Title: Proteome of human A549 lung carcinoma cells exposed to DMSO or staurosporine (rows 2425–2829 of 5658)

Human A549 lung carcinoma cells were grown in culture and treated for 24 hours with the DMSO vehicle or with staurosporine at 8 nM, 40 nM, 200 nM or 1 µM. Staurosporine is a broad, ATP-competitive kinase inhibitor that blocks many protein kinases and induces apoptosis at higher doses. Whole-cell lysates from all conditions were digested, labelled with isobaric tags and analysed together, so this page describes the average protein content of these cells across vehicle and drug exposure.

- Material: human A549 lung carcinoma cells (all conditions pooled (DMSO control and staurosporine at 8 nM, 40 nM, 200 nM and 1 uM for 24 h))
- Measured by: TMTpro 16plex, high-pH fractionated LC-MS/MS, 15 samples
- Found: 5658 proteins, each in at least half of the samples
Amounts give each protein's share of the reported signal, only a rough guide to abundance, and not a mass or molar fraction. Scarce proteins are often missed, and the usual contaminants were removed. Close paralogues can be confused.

Symbol	Protein id	Description	Abundance (ppm)
MLH1	P40692	DNA mismatch repair protein Mlh1	51
PIP4K2B	P78356	Phosphatidylinositol 5-phosphate 4-kinase type-2 beta	51
SRPRA	P08240	Signal recognition particle receptor subunit alpha	51
SAP30BP	Q9UHR5	SAP30-binding protein	51
IMUP	Q9GZP8	Immortalization up-regulated protein	51
P3H1	Q32P28	Prolyl 3-hydroxylase 1	51
LRRC8A	Q8IWT6	Volume-regulated anion channel subunit LRRC8A	51
GGT1/GGT3P/GGT2P	P19440	Glutathione hydrolase 1 proenzyme	51
MYO10	Q9HD67	Unconventional myosin-X	51
NUDT1	P36639	Oxidized purine nucleoside triphosphate hydrolase	51
QTRT2	Q9H974	Queuine tRNA-ribosyltransferase accessory subunit 2	51
SNRPE	P62304	Small nuclear ribonucleoprotein E	51
PDCL3	Q9H2J4	Phosducin-like protein 3	51
NRP2	O60462	Neuropilin-2	51
COX20	Q5RI15	Cytochrome c oxidase assembly protein COX20, mitochondrial	51
JMJD6	Q6NYC1	Bifunctional arginine demethylase and lysyl-hydroxylase JMJD6	51
FAM114A2	Q9NRY5	Protein FAM114A2	51
IL17RA	Q96F46	Interleukin-17 receptor A	51
LSM7	Q9UK45	U6 snRNA-associated Sm-like protein LSm7	50
LARP4B	Q92615	La-related protein 4B	50
GTF3C3	Q9Y5Q9	General transcription factor 3C polypeptide 3	50
MOB4	Q9Y3A3	MOB-like protein phocein	50
COPS7A	Q9UBW8	COP9 signalosome complex subunit 7a	50
MEAK7	Q6P9B6	MTOR-associated protein MEAK7	50
CARS2	Q9HA77	Probable cysteine--tRNA ligase, mitochondrial	50
NHERF2	Q15599	Na(+)/H(+) exchange regulatory cofactor NHE-RF2	50
FDFT1	P37268	Squalene synthase	50
CHCHD6	Q9BRQ6	MICOS complex subunit MIC25	50
EIF1AD	Q8N9N8	Probable RNA-binding protein EIF1AD	50
IGF2BP2	Q9Y6M1	Insulin-like growth factor 2 mRNA-binding protein 2	50
EXOC8	Q8IYI6	Exocyst complex component 8	50
BCAS2	O75934	Pre-mRNA-splicing factor SPF27	50
FBLIM1	Q8WUP2	Filamin-binding LIM protein 1	50
RABGEF1	Q9UJ41	Rab5 GDP/GTP exchange factor	50
SEC24B	O95487	Protein transport protein Sec24B	50
MRPS7	Q9Y2R9	Small ribosomal subunit protein uS7m	50
SLC4A2	P04920	Anion exchange protein 2	50
MRPL13	Q9BYD1	Large ribosomal subunit protein uL13m	50
CPOX	P36551	Oxygen-dependent coproporphyrinogen-III oxidase, mitochondrial	50
ATP6V1D	Q9Y5K8	V-type proton ATPase subunit D	50
RFC1	P35251	Replication factor C subunit 1	50
YY1/YY2	P25490	Transcriptional repressor protein YY1	50
ESF1	Q9H501	ESF1 homolog	50
OS9	Q13438	Protein OS-9	50
PWP1	Q13610	Periodic tryptophan protein 1 homolog	50
LIMA1	Q9UHB6	LIM domain and actin-binding protein 1	50
WASF2	Q9Y6W5	Actin-binding protein WASF2	50
ECI2	O75521	Enoyl-CoA delta isomerase 2	50
GRAMD1A	Q96CP6	Protein Aster-A	50
EARS2	Q5JPH6	Nondiscriminating glutamyl-tRNA synthetase EARS2, mitochondrial	50
IMP4	Q96G21	U3 small nucleolar ribonucleoprotein protein IMP4	50
NUDT19	A8MXV4	Acyl-coenzyme A diphosphatase NUDT19	50
STAU1	O95793	Double-stranded RNA-binding protein Staufen homolog 1	50
FHOD1	Q9Y613	FH1/FH2 domain-containing protein 1	50
LSS	P48449	Lanosterol synthase	49
RAP1GDS1	P52306	Rap1 GTPase-GDP dissociation stimulator 1	49
TECR	Q9NZ01	Very-long-chain enoyl-CoA reductase	49
UBASH3B	Q8TF42	Ubiquitin-associated and SH3 domain-containing protein B	49
GNE	Q9Y223	Bifunctional UDP-N-acetylglucosamine 2-epimerase/N-acetylmannosamine kinase	49
ATL2	Q8NHH9	Atlastin-2	49
VTA1	Q9NP79	Vacuolar protein sorting-associated protein VTA1 homolog	49
PIK3C2A	O00443	Phosphatidylinositol 4-phosphate 3-kinase C2 domain-containing subunit alpha	49
PTPN12	Q05209	Tyrosine-protein phosphatase non-receptor type 12	49
NXT1/NXT2	Q9UKK6	NTF2-related export protein 1	49
SMYD5	Q6GMV2	Protein-lysine N-trimethyltransferase SMYD5	49
PNKP	Q96T60	Bifunctional polynucleotide phosphatase/kinase	49
SORBS3	O60504	Vinexin	49
CUL5	Q93034	Cullin-5	49
NBAS	A2RRP1	NBAS subunit of NRZ tethering complex	49
VIPAS39	Q9H9C1	Spermatogenesis-defective protein 39 homolog	49
WDR74	Q6RFH5	WD repeat-containing protein 74	49
CIRBP	Q14011	Cold-inducible RNA-binding protein	49
HLTF	Q14527	Helicase-like transcription factor	49
OXA1L	Q15070	Mitochondrial inner membrane protein OXA1L	49
SPAST	Q9UBP0	Spastin	49
CD63	P08962	CD63 antigen	49
RBBP6	Q7Z6E9	E3 ubiquitin-protein ligase RBBP6	49
ZMYND8	Q9ULU4	MYND-type zinc finger-containing chromatin reader ZMYND8	48
CDK12	Q9NYV4	Cyclin-dependent kinase 12	48
CPSF2	Q9P2I0	Cleavage and polyadenylation specificity factor subunit 2	48
HERC2	O95714	E3 ubiquitin-protein ligase HERC2	48
RIOX1	Q9H6W3	Ribosomal oxygenase 1	48
SYNPO	Q8N3V7	Synaptopodin	48
SLC4A7	Q9Y6M7	Sodium bicarbonate cotransporter 3	48
NHLRC2	Q8NBF2	NHL repeat-containing protein 2	48
DNAJC3	Q13217	DnaJ homolog subfamily C member 3	48
ANKLE2	Q86XL3	Ankyrin repeat and LEM domain-containing protein 2	48
OTULIN	Q96BN8	Ubiquitin thioesterase otulin	48
NAA20	P61599	N-alpha-acetyltransferase 20	48
FOXK1	P85037	Forkhead box protein K1	48
SLC16A3	O15427	Monocarboxylate transporter 4	48
PPM1B	O75688	Protein phosphatase 1B	48
MRRF	Q96E11	Ribosome-recycling factor, mitochondrial	48
HECTD1	Q9ULT8	E3 ubiquitin-protein ligase HECTD1	48
ATP5ME	P56385	ATP synthase F(0) complex subunit e, mitochondrial	48
PARN	O95453	Poly(A)-specific ribonuclease PARN	48
SCAF11	Q99590	Protein SCAF11	48
YTHDF2	Q9Y5A9	YTH domain-containing family protein 2	48
PACS1	Q6VY07	Phosphofurin acidic cluster sorting protein 1	48
CLU	P10909	Clusterin	48
MRPL51	Q4U2R6	Large ribosomal subunit protein mL51	48
SNAP23	O00161	Synaptosomal-associated protein 23	48
SNAP29	O95721	Synaptosomal-associated protein 29	48
ABHD12	Q8N2K0	Lysophosphatidylserine lipase ABHD12	48
CYB5R1	Q9UHQ9	NADH-cytochrome b5 reductase 1	48
SUMF2	Q8NBJ7	Inactive C-alpha-formylglycine-generating enzyme 2	48
TOR1A	O14656	Torsin-1A	48
SLC38A1	Q9H2H9	Sodium-coupled neutral amino acid symporter 1	48
RP2	O75695	Protein XRP2	48
ACADM	P11310	Medium-chain specific acyl-CoA dehydrogenase, mitochondrial	47
NRBP1	Q9UHY1	Nuclear receptor-binding protein	47
CZIB	Q9NWV4	CXXC motif containing zinc binding protein	47
WDR70	Q9NW82	WD repeat-containing protein 70	47
STAG2	Q8N3U4	Cohesin subunit SA-2	47
ABCG2	Q9UNQ0	Broad substrate specificity ATP-binding cassette transporter ABCG2	47
AKAP9	Q99996	A-kinase anchor protein 9	47
TMED7	Q9Y3B3	Transmembrane emp24 domain-containing protein 7	47
NCSTN	Q92542	Nicastrin	47
LXN	Q9BS40	Latexin	47
RNMT	O43148	mRNA cap guanine-N(7) methyltransferase	47
UBAP2	Q5T6F2	Ubiquitin-associated protein 2	47
WDR48	Q8TAF3	WD repeat-containing protein 48	47
EPN2	O95208	Epsin-2	47
NSMCE4A	Q9NXX6	Non-structural maintenance of chromosomes element 4 homolog A	47
GATD3	P0DPI2	Glutamine amidotransferase-like class 1 domain-containing protein 3, mitochondrial	47
EXOSC2	Q13868	Exosome complex component RRP4	47
SETD3	Q86TU7	Actin-histidine N-methyltransferase	47
SPAG5	Q96R06	Sperm-associated antigen 5	47
NT5DC3	Q86UY8	5'-nucleotidase domain-containing protein 3	47
SCARB2	Q14108	Lysosome membrane protein 2	47
DCUN1D1	Q96GG9	DCN1-like protein 1	47
FANCI	Q9NVI1	Fanconi anemia group I protein	47
UCHL3	P15374	Ubiquitin carboxyl-terminal hydrolase isozyme L3	47
ALKBH5	Q6P6C2	RNA demethylase ALKBH5	47
SMAD4	Q13485	Mothers against decapentaplegic homolog 4	47
TM9SF1	O15321	Transmembrane 9 superfamily member 1	47
SLC16A1	P53985	Monocarboxylate transporter 1	47
NDUFB8	O95169	NADH dehydrogenase [ubiquinone] 1 beta subcomplex subunit 8, mitochondrial	47
XAB2	Q9HCS7	Pre-mRNA-splicing factor SYF1	46
NT5C3A	Q9H0P0	Cytosolic 5'-nucleotidase 3A	46
LYN	P07948	Tyrosine-protein kinase Lyn	46
EIF2B3	Q9NR50	Translation initiation factor eIF2B subunit gamma	46
ZC3H11A	O75152	Zinc finger CCCH domain-containing protein 11A	46
UBQLN2	Q9UHD9	Ubiquilin-2	46
PDS5B	Q9NTI5	Sister chromatid cohesion protein PDS5 homolog B	46
ARFGEF1	Q9Y6D6	Brefeldin A-inhibited guanine nucleotide-exchange protein 1	46
SSR3	Q9UNL2	Translocon-associated protein subunit gamma	46
PDZD11	Q5EBL8	PDZ domain-containing protein 11	46
ERAP1	Q9NZ08	Endoplasmic reticulum aminopeptidase 1	46
ALDH1A3	P47895	Retinaldehyde dehydrogenase 3	46
TSPAN3	O60637	Tetraspanin-3	46
CLPTM1L	Q96KA5	Lipid scramblase CLPTM1L	46
OSGEP	Q9NPF4	tRNA N6-adenosine threonylcarbamoyltransferase	46
CLPTM1	O96005	Putative lipid scramblase CLPTM1	46
EHBP1	Q8NDI1	EH domain-binding protein 1	46
COG7	P83436	Conserved oligomeric Golgi complex subunit 7	45
KDM1A	O60341	Lysine-specific histone demethylase 1A	45
ACOT13	Q9NPJ3	Acyl-coenzyme A thioesterase 13	45
SSH3	Q8TE77	Protein phosphatase Slingshot homolog 3	45
TMX2	Q9Y320	Thioredoxin-related transmembrane protein 2	45
PDE12	Q6L8Q7	2',5'-phosphodiesterase 12	45
MRPL40	Q9NQ50	Large ribosomal subunit protein mL40	45
MIA3	Q5JRA6	Transport and Golgi organization protein 1 homolog	45
GINS3	Q9BRX5	DNA replication complex GINS protein PSF3	45
BRCC3	P46736	Lys-63-specific deubiquitinase BRCC36	45
GSK3A	P49840	Glycogen synthase kinase-3 alpha	45
S100A13	Q99584	Protein S100-A13	45
DHCR24	Q15392	Delta(24)-sterol reductase	45
SMC5	Q8IY18	Structural maintenance of chromosomes protein 5	45
NPC2	P61916	NPC intracellular cholesterol transporter 2	45
PPP6R1	Q9UPN7	Serine/threonine-protein phosphatase 6 regulatory subunit 1	45
RPS6KA1	Q15418	Ribosomal protein S6 kinase alpha-1	45
PLRG1	O43660	Pleiotropic regulator 1	45
NDUFB5	O43674	NADH dehydrogenase [ubiquinone] 1 beta subcomplex subunit 5, mitochondrial	45
USP24	Q9UPU5	Ubiquitin carboxyl-terminal hydrolase 24	45
NR0B1	P51843	Nuclear receptor subfamily 0 group B member 1	45
PYCR3	Q53H96	Pyrroline-5-carboxylate reductase 3	45
MRPL2	Q5T653	Large ribosomal subunit protein uL2m	45
MRPS12	O15235	Small ribosomal subunit protein uS12m	45
PPP1CB	P62140	Serine/threonine-protein phosphatase PP1-beta catalytic subunit	45
SRPK1	Q96SB4	SRSF protein kinase 1	45
RPRD1A	Q96P16	Regulation of nuclear pre-mRNA domain-containing protein 1A	45
GAPVD1	Q14C86	GTPase-activating protein and VPS9 domain-containing protein 1	45
TSPO	P30536	Translocator protein	44
HS1BP3	Q53T59	HCLS1-binding protein 3	44
NOP14	P78316	Nucleolar protein 14	44
AMPD2	Q01433	AMP deaminase 2	44
GTPBP6	O43824	Putative GTP-binding protein 6	44
GOLIM4	O00461	Golgi integral membrane protein 4	44
TMEM205	Q6UW68	Transmembrane protein 205	44
LNPEP	Q9UIQ6	Leucyl-cystinyl aminopeptidase	44
NOB1	Q9ULX3	RNA-binding protein NOB1	44
UBE3A	Q05086	Ubiquitin-protein ligase E3A	44
CHAF1B	Q13112	Chromatin assembly factor 1 subunit B	44
AJUBA	Q96IF1	LIM domain-containing protein ajuba	44
HPCAL1/HPCA	P37235	Hippocalcin-like protein 1	44
VPS45	Q9NRW7	Vacuolar protein sorting-associated protein 45	44
HKDC1	Q2TB90	Hexokinase HKDC1	44
FDX1	P10109	Adrenodoxin, mitochondrial	44
TSPAN6	O43657	Tetraspanin-6	44
RABEP1	Q15276	Rab GTPase-binding effector protein 1	44
AASDHPPT	Q9NRN7	L-aminoadipate-semialdehyde dehydrogenase-phosphopantetheinyl transferase	44
RFK	Q969G6	Riboflavin kinase	44
ARMT1	Q9H993	Damage-control phosphatase ARMT1	44
POLR2H	P52434	DNA-directed RNA polymerases I, II, and III subunit RPABC3	44
CDK2	P24941	Cyclin-dependent kinase 2	44
FAM91A1	Q658Y4	Protein FAM91A1	44
HIBADH	P31937	3-hydroxyisobutyrate dehydrogenase, mitochondrial	44
YES1	P07947	Tyrosine-protein kinase Yes	44
AKT2	P31751	RAC-beta serine/threonine-protein kinase	44
RBM8A	Q9Y5S9	RNA-binding protein 8A	43
CLIC4	Q9Y696	Chloride intracellular channel protein 4	43
HNRNPH2	P55795	Heterogeneous nuclear ribonucleoprotein H2	43
PHKA1	P46020	Phosphorylase b kinase regulatory subunit alpha, skeletal muscle isoform	43
MRC2	Q9UBG0	C-type mannose receptor 2	43
ALG5	Q9Y673	Dolichyl-phosphate beta-glucosyltransferase	43
SVIL	O95425	Supervillin	43
ABHD11	Q8NFV4	sn-1-specific diacylglycerol lipase ABHD11	43
RBM42	Q9BTD8	RNA-binding protein 42	43
EHHADH	Q08426	Peroxisomal bifunctional enzyme	43
TBC1D9B	Q66K14	TBC1 domain family member 9B	43
BRK1	Q8WUW1	Protein BRICK1	43
YTHDF3	Q7Z739	YTH domain-containing family protein 3	43
TERF2IP	Q9NYB0	Telomeric repeat-binding factor 2-interacting protein 1	43
LRRC40	Q9H9A6	Leucine-rich repeat-containing protein 40	43
MRPL24	Q96A35	Large ribosomal subunit protein uL24m	43
GTPBP10	A4D1E9	GTP-binding protein 10	43
TELO2	Q9Y4R8	Telomere length regulation protein TEL2 homolog	43
CA8	P35219	Carbonic anhydrase-related protein	43
TUBGCP3	Q96CW5	Gamma-tubulin complex component 3	43
TRIOBP	Q9H2D6	TRIO and F-actin-binding protein	43
IKBKG	Q9Y6K9	NF-kappa-B essential modulator	43
OPLAH	O14841	5-oxoprolinase	43
MTCH1	Q9NZJ7	Mitochondrial carrier homolog 1	43
NDUFC2/NDUFC2-KCTD14	O95298	NADH dehydrogenase [ubiquinone] 1 subunit C2	43
AK6	Q9Y3D8	Adenylate kinase isoenzyme 6	43
WDR4	P57081	tRNA (guanine-N(7)-)-methyltransferase non-catalytic subunit WDR4	43
ZZEF1	O43149	Zinc finger ZZ-type and EF-hand domain-containing protein 1	42
CHMP3	Q9Y3E7	Charged multivesicular body protein 3	42
C11orf98	E9PRG8	Uncharacterized protein C11orf98	42
MAD2L1	Q13257	Mitotic spindle assembly checkpoint protein MAD2A	42
GNA11	P29992	Guanine nucleotide-binding protein subunit alpha-11	42
SCAMP1	O15126	Secretory carrier-associated membrane protein 1	42
TRIP4	Q15650	Activating signal cointegrator 1	42
SELENOF	O60613	Selenoprotein F	42
WDR62	O43379	WD repeat-containing protein 62	42
HBS1L	Q9Y450	HBS1-like protein	42
FAT1	Q14517	Protocadherin Fat 1	42
ETFDH	Q16134	Electron transfer flavoprotein-ubiquinone oxidoreductase, mitochondrial	42
NELFE	P18615	Negative elongation factor E	42
SCAF1	Q9H7N4	Splicing factor, arginine/serine-rich 19	42
CDK6	Q00534	Cyclin-dependent kinase 6	42
GHDC	Q8N2G8	GH3 domain-containing protein	42
MRPL3	P09001	Large ribosomal subunit protein uL3m	42
ERGIC3	Q9Y282	Endoplasmic reticulum-Golgi intermediate compartment protein 3	42
WDR36	Q8NI36	WD repeat-containing protein 36	42
TGOLN2	O43493	Trans-Golgi network integral membrane protein 2	42
MSH3	P20585	DNA mismatch repair protein Msh3	42
SPG7	Q9UQ90	Mitochondrial inner membrane m-AAA protease component paraplegin	42
SF3B6	Q9Y3B4	Splicing factor 3B subunit 6	42
KPNA3	O00505	Importin subunit alpha-4	42
CDKN2AIP	Q9NXV6	CDKN2A-interacting protein	42
TAP2	Q03519	Antigen peptide transporter 2	42
RRM2B	Q7LG56	Ribonucleoside-diphosphate reductase subunit M2 B	42
ABCC4	O15439	ATP-binding cassette sub-family C member 4	42
PKN2	Q16513	Serine/threonine-protein kinase N2	42
AGMAT	Q9BSE5	Guanidino acid hydrolase, mitochondrial	42
CAMSAP2	Q08AD1	Calmodulin-regulated spectrin-associated protein 2	42
ACSL1	P33121	Long-chain-fatty-acid--CoA ligase 1	41
TM9SF4	Q92544	Transmembrane 9 superfamily member 4	41
FAM107B	Q9H098	Protein FAM107B	41
KIF13B	Q9NQT8	Kinesin-like protein KIF13B	41
EMSY	Q7Z589	BRCA2-interacting transcriptional repressor EMSY	41
PLA2G4A	P47712	Cytosolic phospholipase A2	41
PELO	Q9BRX2	Protein pelota homolog	41
VMP1	Q96GC9	Vacuole membrane protein 1	41
MMAB	Q96EY8	Corrinoid adenosyltransferase MMAB	41
TNFRSF10A	O00220	Tumor necrosis factor receptor superfamily member 10A	41
QSOX2	Q6ZRP7	Sulfhydryl oxidase 2	41
EBP	Q15125	3-beta-hydroxysteroid-Delta(8),Delta(7)-isomerase	41
TFCP2	Q12800	Alpha-globin transcription factor CP2	41
ZNF507	Q8TCN5	Zinc finger protein 507	41
EMC6	Q9BV81	ER membrane protein complex subunit 6	41
ELMO2	Q96JJ3	Engulfment and cell motility protein 2	41
HSDL1	Q3SXM5	Inactive hydroxysteroid dehydrogenase-like protein 1	41
B3GAT3	O94766	Galactosylgalactosylxylosylprotein 3-beta-glucuronosyltransferase 3	41
AAR2	Q9Y312	Protein AAR2 homolog	41
PI4K2A	Q9BTU6	Phosphatidylinositol 4-kinase type 2-alpha	41
MAP3K7	O43318	Mitogen-activated protein kinase kinase kinase 7	41
CTCF	P49711	Transcriptional repressor CTCF	40
PALS2	Q9NZW5	Protein PALS2	40
BCL2L1	Q07817	Bcl-2-like protein 1	40
ASPSCR1	Q9BZE9	Tether containing UBX domain for GLUT4	40
POLDIP2	Q9Y2S7	Polymerase delta-interacting protein 2	40
COG5	Q9UP83	Conserved oligomeric Golgi complex subunit 5	40
FAM3C	Q92520	Protein FAM3C	40
CC2D1A	Q6P1N0	Coiled-coil and C2 domain-containing protein 1A	40
NDRG1	Q92597	Protein NDRG1	40
RBM26	Q5T8P6	RNA-binding protein 26	40
NDUFA9	Q16795	NADH dehydrogenase [ubiquinone] 1 alpha subcomplex subunit 9, mitochondrial	40
TRIR	Q9BQ61	Telomerase RNA component interacting RNase	40
CGAS	Q8N884	Cyclic GMP-AMP synthase	40
SRGAP1	Q7Z6B7	SLIT-ROBO Rho GTPase-activating protein 1	40
WRNIP1	Q96S55	ATPase WRNIP1	40
SOAT1	P35610	Sterol O-acyltransferase 1	40
MPI	P34949	Mannose-6-phosphate isomerase	40
POLR1B	Q9H9Y6	DNA-directed RNA polymerase I subunit RPA2	40
MAN2C1	Q9NTJ4	Alpha-mannosidase 2C1	40
TAF10	Q12962	Transcription initiation factor TFIID subunit 10	40
BACC1	Q8IXM2	BPTF-associated chromatin complex component 1	40
CHTOP	Q9Y3Y2	Chromatin target of PRMT1 protein	40
KIDINS220	Q9ULH0	Kinase D-interacting substrate of 220 kDa	40
ATP6V1H	Q9UI12	V-type proton ATPase subunit H	40
EML1	O00423	Echinoderm microtubule-associated protein-like 1	40
GSPT2	Q8IYD1	Eukaryotic peptide chain release factor GTP-binding subunit ERF3B	40
MPZL1	O95297	Myelin protein zero-like protein 1	40
GTF3C5	Q9Y5Q8	General transcription factor 3C polypeptide 5	40
RBM12B	Q8IXT5	RNA-binding protein 12B	40
GPATCH8	Q9UKJ3	G patch domain-containing protein 8	40
TTI2	Q6NXR4	TELO2-interacting protein 2	40
STIM1	Q13586	Stromal interaction molecule 1	40
GINS4	Q9BRT9	DNA replication complex GINS protein SLD5	40
PAPSS1	O43252	Bifunctional 3'-phosphoadenosine 5'-phosphosulfate synthase 1	40
COA6	Q5JTJ3	Cytochrome c oxidase assembly factor 6 homolog	40
UTP25	Q68CQ4	U3 small nucleolar RNA-associated protein 25 homolog	39
NFX1	Q12986	Transcriptional repressor NF-X1	39
BUD31	P41223	Protein BUD31 homolog	39
RRM2	P31350	Ribonucleoside-diphosphate reductase subunit M2	39
NOL8	Q76FK4	Nucleolar protein 8	39
RBM47	A0AV96	RNA-binding protein 47	39
EHBP1L1	Q8N3D4	EH domain-binding protein 1-like protein 1	39
GATAD2A	Q86YP4	Transcriptional repressor p66-alpha	39
ZC3HC1	Q86WB0	Zinc finger C3HC-type protein 1	39
CRLF3	Q8IUI8	Cytokine receptor-like factor 3	39
FAH	P16930	Fumarylacetoacetase	39
HPF1	Q9NWY4	Histone PARylation factor 1	39
MYO15B	Q96JP2	Unconventional myosin-XVB	39
NSRP1	Q9H0G5	Nuclear speckle splicing regulatory protein 1	39
KIRREL1	Q96J84	Kin of IRRE-like protein 1	39
STK10	O94804	Serine/threonine-protein kinase 10	39
RBM24/RBM38	Q9BX46	RNA-binding protein 24	39
DDX41	Q9UJV9	Probable ATP-dependent RNA helicase DDX41	39
SRXN1	Q9BYN0	Sulfiredoxin-1	39
RAB5B	P61020	Ras-related protein Rab-5B	39
TRUB1	Q8WWH5	Pseudouridylate synthase TRUB1	39
RABEP2	Q9H5N1	Rab GTPase-binding effector protein 2	39
GPATCH4	Q5T3I0	G patch domain-containing protein 4	39
POLE3	Q9NRF9	DNA polymerase epsilon subunit 3	39
UQCRH	P07919	Cytochrome b-c1 complex subunit 6, mitochondrial	39
MPV17	P39210	Mitochondrial inner membrane protein Mpv17	39
CIAO3	Q9H6Q4	Cytosolic iron-sulfur assembly component 3	39
GCSH	P23434	Glycine cleavage system H protein, mitochondrial	39
SPRYD4	Q8WW59	SPRY domain-containing protein 4	39
CKAP2	Q8WWK9	Cytoskeleton-associated protein 2	39
SKP1	P63208	S-phase kinase-associated protein 1	39
ZNFX1	Q9P2E3	NFX1-type zinc finger-containing protein 1	39
UBE2D2/UBE2D3	P62837	Ubiquitin-conjugating enzyme E2 D2	39
DLG1	Q12959	Disks large homolog 1	38
ATP2C1	P98194	Calcium-transporting ATPase type 2C member 1	38
GFM2	Q969S9	Ribosome-releasing factor 2, mitochondrial	38
DNAJB12	Q9NXW2	DnaJ homolog subfamily B member 12	38
NDUFAF3	Q9BU61	NADH dehydrogenase [ubiquinone] 1 alpha subcomplex assembly factor 3	38
SYNJ2BP	P57105	Synaptojanin-2-binding protein	38
FKBP11	Q9NYL4	Peptidyl-prolyl cis-trans isomerase FKBP11	38
GTF2A2	P52657	Transcription initiation factor IIA subunit 2	38
DOLPP1	Q86YN1	Dolichyldiphosphatase 1	38
PATL1	Q86TB9	Protein PAT1 homolog 1	38
TSPAN4	O14817	Tetraspanin-4	38
ARHGEF18	Q6ZSZ5	Rho guanine nucleotide exchange factor 18	38
ABHD10	Q9NUJ1	Palmitoyl-protein thioesterase ABHD10, mitochondrial	38
COMMD2	Q86X83	COMM domain-containing protein 2	38
CWF19L1	Q69YN2	CWF19-like protein 1	38
SMNDC1	O75940	Survival of motor neuron-related-splicing factor 30	38
TCF25	Q9BQ70	Ribosome quality control complex subunit TCF25	38
CCDC51	Q96ER9	Mitochondrial potassium channel	38
EMC4	Q5J8M3	ER membrane protein complex subunit 4	38
DYNLRB1/DYNLRB2	Q9NP97	Dynein light chain roadblock-type 1	38
TMA16	Q96EY4	Translation machinery-associated protein 16	38
UBE2Q1	Q7Z7E8	Ubiquitin-conjugating enzyme E2 Q1	38
ATP5F1E/ATP5F1EP2	P56381	ATP synthase F(1) complex subunit epsilon, mitochondrial	38
PPP4R2	Q9NY27	Serine/threonine-protein phosphatase 4 regulatory subunit 2	38
DCAKD	Q8WVC6	Dephospho-CoA kinase domain-containing protein	38
PDRG1	Q9NUG6	p53 and DNA damage-regulated protein 1	38
VPS33B	Q9H267	Vacuolar protein sorting-associated protein 33B	38
MRPL27	Q9P0M9	Large ribosomal subunit protein bL27m	38
RRAS2	P62070	Ras-related protein R-Ras2	38
GNAI1	P63096	Guanine nucleotide-binding protein G(i) subunit alpha-1	38
MPDZ	O75970	Multiple PDZ domain protein	38
PIP4P1	Q86T03	Type 1 phosphatidylinositol 4,5-bisphosphate 4-phosphatase	38
PRAG1	Q86YV5	Inactive tyrosine-protein kinase PRAG1	37
FAM50A	Q14320	Protein FAM50A	37
STRBP	Q96SI9	Spermatid perinuclear RNA-binding protein	37
SYMPK	Q92797	Symplekin	37
APTX	Q7Z2E3	Aprataxin	37
VAC14	Q08AM6	Protein VAC14 homolog	37
SF3B4	Q15427	Splicing factor 3B subunit 4	37
P4HA2	O15460	Prolyl 4-hydroxylase subunit alpha-2	37
CLTB	P09497	Clathrin light chain B	37
MAP1S	Q66K74	Microtubule-associated protein 1S	37
ABCF3	Q9NUQ8	ATP-binding cassette sub-family F member 3	37
MRM3	Q9HC36	rRNA methyltransferase 3, mitochondrial	37
EDC3	Q96F86	Enhancer of mRNA-decapping protein 3	37
MAP2K2	P36507	Dual specificity mitogen-activated protein kinase kinase 2	37
MRPL28	Q13084	Large ribosomal subunit protein bL28m	37
NR2C2AP	Q86WQ0	Nuclear receptor 2C2-associated protein	37